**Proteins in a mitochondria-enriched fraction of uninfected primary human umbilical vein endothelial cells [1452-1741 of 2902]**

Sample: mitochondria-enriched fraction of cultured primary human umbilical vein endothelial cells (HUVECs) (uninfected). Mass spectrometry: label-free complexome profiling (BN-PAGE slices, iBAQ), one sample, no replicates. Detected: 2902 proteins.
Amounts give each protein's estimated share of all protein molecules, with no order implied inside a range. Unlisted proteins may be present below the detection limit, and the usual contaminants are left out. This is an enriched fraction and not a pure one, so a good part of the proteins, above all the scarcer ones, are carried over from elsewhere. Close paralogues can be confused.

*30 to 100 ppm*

| Symbol | Protein |
| --- | --- |
| AARS1 | Alanine--tRNA ligase, cytoplasmic |
| ABHD11 | sn-1-specific diacylglycerol lipase ABHD11 |
| AIMP2 | Aminoacyl tRNA synthase complex-interacting multifunctional protein 2 |
| AKR7A2 | Aflatoxin B1 aldehyde reductase member 2 |
| AMACR | Alpha-methylacyl-CoA racemase |
| APOL2 | Apolipoprotein L2 |
| ATP13A1 | Endoplasmic reticulum transmembrane helix translocase |
| CAPG | Macrophage-capping protein |
| CBR1 | Carbonyl reductase [NADPH] 1 |
| CCAR2 | Cell cycle and apoptosis regulator protein 2 |
| CD40 | Tumor necrosis factor receptor superfamily member 5 |
| CD82 | CD82 antigen |
| CFL2 | Cofilin-2 |
| CHCHD2/CHCHD2P9 | Coiled-coil-helix-coiled-coil-helix domain-containing protein 2 |
| COA6 | Cytochrome c oxidase assembly factor 6 homolog |
| CUL4B | Cullin-4B |
| CYRIB | CYFIP-related Rac1 interactor B |
| DDAH2 | Putative hydrolase DDAH2 |
| DERL1 | Derlin-1 |
| DRG1 | Developmentally-regulated GTP-binding protein 1 |
| EFHD2 | EF-hand domain-containing protein D2 |
| EIF3D | Eukaryotic translation initiation factor 3 subunit D |
| ELOVL5 | Very long chain fatty acid elongase 5 |
| EMC8 | ER membrane protein complex subunit 8 |
| ESYT2 | Extended synaptotagmin-2 |
| ETF1 | Eukaryotic peptide chain release factor subunit 1 |
| FERMT2 | Fermitin family homolog 2 |
| GMPPB | Mannose-1-phosphate guanylyltransferase catalytic subunit beta |
| HNRNPDL | Heterogeneous nuclear ribonucleoprotein D-like |
| HSD17B11 | Estradiol 17-beta-dehydrogenase 11 |
| IST1 | IST1 homolog |
| ITGB4 | Integrin beta-4 |
| KDELR1 | ER lumen protein-retaining receptor 1 |
| LASP1 | LIM and SH3 domain protein 1 |
| LNPEP | Leucyl-cystinyl aminopeptidase |
| LTA4H | Leukotriene A-4 hydrolase |
| LUC7L2 | Luc7-like protein |
| MIPEP | Mitochondrial intermediate peptidase |
| MTX1 | Metaxin-1 |
| MVP | Major vault protein |
| NFU1 | NFU1 iron-sulfur cluster scaffold homolog, mitochondrial |
| NPM3 | Nucleoplasmin-3 |
| PEPD | Xaa-Pro dipeptidase |
| PFDN2 | Prefoldin subunit 2 |
| PRPF31 | U4/U6 small nuclear ribonucleoprotein Prp31 |
| PSPC1 | Paraspeckle component 1 |
| RBM4/RBM4B | RNA-binding protein 4 |
| RCE1 | CAAX prenyl protease 2 |
| RDH13 | Retinol dehydrogenase 13 |
| RETSAT | All-trans-retinol 13,14-reductase |
| RHOT1 | Mitochondrial Rho GTPase 1 |
| RMDN1 | Regulator of microtubule dynamics protein 1 |
| SCARB1 | Scavenger receptor class B member 1 |
| SELENOF | Selenoprotein F |
| SF3B4 | Splicing factor 3B subunit 4 |
| SLC25A4 | ADP/ATP translocase 1 |
| SPTAN1 | Spectrin alpha chain, non-erythrocytic 1 |
| TAMM41 | Phosphatidate cytidylyltransferase, mitochondrial |
| TBCB | Tubulin-folding cofactor B |
| TMEM11 | Transmembrane protein 11, mitochondrial |
| TOP1 | DNA topoisomerase 1 |
| TXNDC17 | Thioredoxin domain-containing protein 17 |
| U2AF2 | Splicing factor U2AF 65 kDa subunit |
| XXYLT1 | Xyloside xylosyltransferase 1 |
| ZDHHC20 | Palmitoyltransferase ZDHHC20 |

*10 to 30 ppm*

| Gene | Name |
| --- | --- |
| AASS | Alpha-aminoadipic semialdehyde synthase, mitochondrial |
| ABCB6 | ATP-binding cassette sub-family B member 6 |
| ABCB8 | Mitochondrial potassium channel ATP-binding subunit |
| ABCC4 | ATP-binding cassette sub-family C member 4 |
| ACAD8 | Isobutyryl-CoA dehydrogenase, mitochondrial |
| ACADS | Short-chain specific acyl-CoA dehydrogenase, mitochondrial |
| ACP1 | Low molecular weight phosphotyrosine protein phosphatase |
| ACSL1 | Long-chain-fatty-acid--CoA ligase 1 |
| ADAM9 | Disintegrin and metalloproteinase domain-containing protein 9 |
| AFG3L2 | Mitochondrial inner membrane m-AAA protease component AFG3L2 |
| AHSA1 | Activator of 90 kDa heat shock protein ATPase homolog 1 |
| AIMP1 | Aminoacyl tRNA synthase complex-interacting multifunctional protein 1 |
| AK1 | Adenylate kinase isoenzyme 1 |
| AKAP12 | A-kinase anchor protein 12 |
| AKR1B1 | Aldo-keto reductase family 1 member B1 |
| AP2A1 | AP-2 complex subunit alpha-1 |
| AP2M1 | AP-2 complex subunit mu |
| APEH | Acylamino-acid-releasing enzyme |
| APP | Amyloid-beta precursor protein |
| ARF6 | ADP-ribosylation factor 6 |
| ARHGAP1 | Rho GTPase-activating protein 1 |
| ATAD3B | ATPase family AAA domain-containing protein 3B |
| ATP11C | Phospholipid-transporting ATPase IG |
| ATP1A2 | Sodium/potassium-transporting ATPase subunit alpha-2 |
| ATP6V0A1 | V-type proton ATPase 116 kDa subunit a 1 |
| ATP6V0A2 | V-type proton ATPase 116 kDa subunit a 2 |
| ATP6V1H | V-type proton ATPase subunit H |
| AZGP1 | Zinc-alpha-2-glycoprotein |
| BCL2L13 | Bcl-2-like protein 13 |
| BID | BH3-interacting domain death agonist |
| BLMH | Bleomycin hydrolase |
| CACYBP | Calcyclin-binding protein |
| CCDC90B | Coiled-coil domain-containing protein 90B, mitochondrial |
| CD44 | CD44 antigen |
| CD93 | Complement component C1q receptor |
| CDS2 | Phosphatidate cytidylyltransferase 2 |
| CEMIP2 | Cell surface hyaluronidase CEMIP2 |
| CMC2 | COX assembly mitochondrial protein 2 homolog |
| CMPK1 | UMP-CMP kinase |
| CNDP2 | Cytosolic non-specific dipeptidase |
| COPS5 | COP9 signalosome complex subunit 5 |
| COPS7B | COP9 signalosome complex subunit 7b |
| CORO1B | Coronin-1B |
| COX7A1 | Cytochrome c oxidase subunit 7A1, mitochondrial |
| CPNE1 | Copine-1 |
| CPSF6 | Cleavage and polyadenylation specificity factor subunit 6 |
| CRYZ | Quinone oxidoreductase |
| CTBP1 | C-terminal-binding protein 1 |
| CTSC | Dipeptidyl peptidase 1 |
| DGUOK | Deoxyguanosine kinase, mitochondrial |
| DHCR24 | Delta(24)-sterol reductase |
| DHX30 | ATP-dependent RNA helicase DHX30 |
| DNAJA1 | DnaJ homolog subfamily A member 1 |
| DNAJC11 | DnaJ homolog subfamily C member 11 |
| ECHDC1 | Ethylmalonyl-CoA decarboxylase |
| EIF1/EIF1B | Eukaryotic translation initiation factor 1 |
| EIF3J | Eukaryotic translation initiation factor 3 subunit J |
| EIF4H | Eukaryotic translation initiation factor 4H |
| EMC3 | ER membrane protein complex subunit 3 |
| EMC4 | ER membrane protein complex subunit 4 |
| EPHB4 | Ephrin type-B receptor 4 |
| ERAL1 | GTPase Era, mitochondrial |
| ERMP1 | Endoplasmic reticulum metallopeptidase 1 |
| EWSR1 | RNA-binding protein EWS |
| EXOG | Nuclease EXOG, mitochondrial |
| EXOSC2 | Exosome complex component RRP4 |
| FADS3 | Fatty acid desaturase 3 |
| FAF2 | FAS-associated factor 2 |
| FAHD2A/FAHD2B | Oxaloacetate tautomerase FAHD2A, mitochondrial |
| FAM210A | Protein FAM210A |
| FAM98B | Protein FAM98B |
| FASTKD2 | FAST kinase domain-containing protein 2, mitochondrial |
| FKBP4 | Peptidyl-prolyl cis-trans isomerase FKBP4 |
| FKBP7 | Peptidyl-prolyl cis-trans isomerase FKBP7 |
| FLOT1 | Flotillin-1 |
| FTH1 | Ferritin heavy chain |
| GALNT7 | N-acetylgalactosaminyltransferase 7 |
| GDI1 | Rab GDP dissociation inhibitor alpha |
| GLIPR1 | Glioma pathogenesis-related protein 1 |
| GLO1 | Lactoylglutathione lyase |
| GLOD4 | Glyoxalase domain-containing protein 4 |
| GLRX3 | Glutaredoxin-3 |
| GNPDA1 | Glucosamine-6-phosphate deaminase 1 |
| GOLM2 | Protein GOLM2 |
| GPAA1 | GPI-anchor transamidase component GPAA1 |
| GSPT1 | Eukaryotic peptide chain release factor GTP-binding subunit ERF3A |
| GSR | Glutathione reductase, mitochondrial |
| GSS | Glutathione synthetase |
| HDAC2/HDAC1 | Histone deacetylase 2 |
| HDGF | Hepatoma-derived growth factor |
| HRAS | GTPase HRas |
| HSPA13 | Heat shock 70 kDa protein 13 |
| ICMT | Protein-S-isoprenylcysteine O-methyltransferase |
| IDE | Insulin-degrading enzyme |
| IL6ST | Interleukin-6 receptor subunit beta |
| ITPR3 | Inositol 1,4,5-trisphosphate-gated calcium channel ITPR3 |
| KDR | Vascular endothelial growth factor receptor 2 |
| KLC1 | Kinesin light chain 1 |
| KPNA2 | Importin subunit alpha-1 |
| L2HGDH | L-2-hydroxyglutarate dehydrogenase, mitochondrial |
| LAMC1 | Laminin subunit gamma-1 |
| LCLAT1 | Lysocardiolipin acyltransferase 1 |
| LMAN2L | VIP36-like protein |
| LPCAT3 | Lysophospholipid acyltransferase 5 |
| MACF1 | Microtubule actin crosslinking factor 1 |
| MACROD1 | ADP-ribose glycohydrolase MACROD1 |
| MARS1 | Methionine--tRNA ligase, cytoplasmic |
| MCCC1 | Methylcrotonoyl-CoA carboxylase subunit alpha, mitochondrial |
| MCM4 | DNA replication licensing factor MCM4 |
| MFN1 | Mitofusin-1 |
| MFSD1 | Lysosomal dipeptide transporter MFSD1 |
| MFSD10 | Major facilitator superfamily domain-containing protein 10 |
| MIEF1 | Mitochondrial ribosome and complex I assembly factor AltMIEF1 |
| MINPP1 | Multiple inositol polyphosphate phosphatase 1 |
| MRPL23 | Large ribosomal subunit protein uL23m |
| MRPL34 | Large ribosomal subunit protein bL34m |
| MRPS10 | Small ribosomal subunit protein uS10m |
| MRPS31 | Small ribosomal subunit protein mS31 |
| MYH9 | Myosin-9 |
| NAE1 | NEDD8-activating enzyme E1 regulatory subunit |
| NAGA | Alpha-N-acetylgalactosaminidase |
| NDUFAF5 | Arginine-hydroxylase NDUFAF5, mitochondrial |
| NEDD8 | Ubiquitin-like protein NEDD8 |
| NIBAN2 | Protein Niban 2 |
| NNMT | Nicotinamide N-methyltransferase |
| NOVA2 | RNA-binding protein Nova-2 |
| NRP2 | Neuropilin-2 |
| NT5E | 5'-nucleotidase |
| NUDT19 | Acyl-coenzyme A diphosphatase NUDT19 |
| NUDT5 | ADP-sugar pyrophosphatase |
| NUMA1 | Nuclear mitotic apparatus protein 1 |
| OLA1 | Obg-like ATPase 1 |
| P3H4 | Endoplasmic reticulum protein SC65 |
| PABPC4 | Polyadenylate-binding protein 4 |
| PAFAH1B1 | Platelet-activating factor acetylhydrolase IB subunit beta |
| PCBD1 | Pterin-4-alpha-carbinolamine dehydratase |
| PCK2 | Phosphoenolpyruvate carboxykinase [GTP], mitochondrial |
| PDP1 | [Pyruvate dehydrogenase [acetyl-transferring]]-phosphatase 1, mitochondrial |
| PEA15 | Astrocytic phosphoprotein PEA-15 |
| PET117 | Protein PET117 homolog, mitochondrial |
| PFDN5 | Prefoldin subunit 5 |
| PIR | Pirin |
| PLIN3 | Perilipin-3 |
| PLOD3 | Multifunctional procollagen lysine hydroxylase and glycosyltransferase LH3 |
| PLXNA2 | Plexin-A2 |
| POLR2C | DNA-directed RNA polymerase II subunit RPB3 |
| PPM1F | Protein phosphatase 1F |
| PPOX | Protoporphyrinogen oxidase |
| PPP1R14B | Protein phosphatase 1 regulatory subunit 14B |
| PPP2CA/PPP2CB | Serine/threonine-protein phosphatase 2A catalytic subunit alpha isoform |
| PPP2R2A | Serine/threonine-protein phosphatase 2A 55 kDa regulatory subunit B alpha isoform |
| PRCP | Lysosomal Pro-X carboxypeptidase |
| PRKACA | cAMP-dependent protein kinase catalytic subunit alpha |
| PRMT5 | Protein arginine N-methyltransferase 5 |
| PSMD9 | 26S proteasome non-ATPase regulatory subunit 9 |
| PUF60 | Poly(U)-binding-splicing factor PUF60 |
| PXMP2 | Peroxisomal membrane protein 2 |
| PYGB | Glycogen phosphorylase, brain form |
| RAB33B/RAB33A | Ras-related protein Rab-33B |
| RAB8B | Ras-related protein Rab-8B |
| RAC1 | Ras-related C3 botulinum toxin substrate 1 |
| RAP1GDS1 | Rap1 GTPase-GDP dissociation stimulator 1 |
| RBM14 | RNA-binding protein 14 |
| RCC1 | Regulator of chromosome condensation |
| RFT1 | Man(5)GlcNAc(2)-PP-dolichol translocation protein RFT1 |
| RHOT2 | Mitochondrial Rho GTPase 2 |
| RMDN3 | Regulator of microtubule dynamics protein 3 |
| RNPEP | Aminopeptidase B |
| RPA1 | Replication protein A 70 kDa DNA-binding subunit |
| RRM1 | Ribonucleoside-diphosphate reductase large subunit |
| RTN3 | Reticulon-3 |
| S1PR1 | Sphingosine 1-phosphate receptor 1 |
| SARNP | SAP domain-containing ribonucleoprotein |
| SBDS | Ribosome maturation protein SBDS |
| SCFD1 | Sec1 family domain-containing protein 1 |
| SCO2 | Protein SCO2 homolog, mitochondrial |
| SCPEP1 | Retinoid-inducible serine carboxypeptidase |
| SDF4 | 45 kDa calcium-binding protein |
| SEC24C | Protein transport protein Sec24C |
| SEC31A | Protein transport protein Sec31A |
| SEL1L | Protein sel-1 homolog 1 |
| SEPHS1 | Selenide, water dikinase 1 |
| SF1 | Splicing factor 1 |
| SF3B2 | Splicing factor 3B subunit 2 |
| SH3GL1 | Endophilin-A2 |
| SIL1 | Nucleotide exchange factor SIL1 |
| SKP1 | S-phase kinase-associated protein 1 |
| SLC7A5 | Large neutral amino acids transporter small subunit 1 |
| SMPD1 | Sphingomyelin phosphodiesterase |
| SNRNP70 | U1 small nuclear ribonucleoprotein 70 kDa |
| SNRPA1 | U2 small nuclear ribonucleoprotein A' |
| SNX2 | Sorting nexin-2 |
| SPTBN1 | Spectrin beta chain, non-erythrocytic 1 |
| SRM | Spermidine synthase |
| SRPRA | Signal recognition particle receptor subunit alpha |
| SRSF5 | Serine/arginine-rich splicing factor 5 |
| SRSF9 | Serine/arginine-rich splicing factor 9 |
| SSRP1 | FACT complex subunit SSRP1 |
| STUB1 | E3 ubiquitin-protein ligase CHIP |
| SUGT1 | Protein SGT1 homolog |
| SUMO1/SUMO1P1 | Small ubiquitin-related modifier 1 |
| TAP2 | Antigen peptide transporter 2 |
| TIMM29 | Mitochondrial import inner membrane translocase subunit Tim29 |
| TMBIM6 | Bax inhibitor 1 |
| TMEM126B | Complex I assembly factor TMEM126B, mitochondrial |
| TMEM87A | Transmembrane protein 87A |
| TMOD3 | Tropomodulin-3 |
| TMX2 | Thioredoxin-related transmembrane protein 2 |
| TOMM7 | Mitochondrial import receptor subunit TOM7 homolog |
| TOR1B | Torsin-1B |
| TPR | Nucleoprotein TPR |
| TSPAN15 | Tetraspanin-15 |
| TSPAN3 | Tetraspanin-3 |
| TTC9C | Tetratricopeptide repeat protein 9C |
| TTLL12 | Tubulin--tyrosine ligase-like protein 12 |
| UBA2 | SUMO-activating enzyme subunit 2 |
| USP7 | Ubiquitin carboxyl-terminal hydrolase 7 |
| VARS1 | Valine--tRNA ligase |
| VMP1 | Vacuole membrane protein 1 |
| WDR77 | Methylosome protein WDR77 |
| WFS1 | Wolframin |
| XPNPEP1 | Xaa-Pro aminopeptidase 1 |
| YARS2 | Tyrosine--tRNA ligase, mitochondrial |
| YIPF4 | Protein YIPF4 |
| ZNF207 | BUB3-interacting and GLEBS motif-containing protein ZNF207 |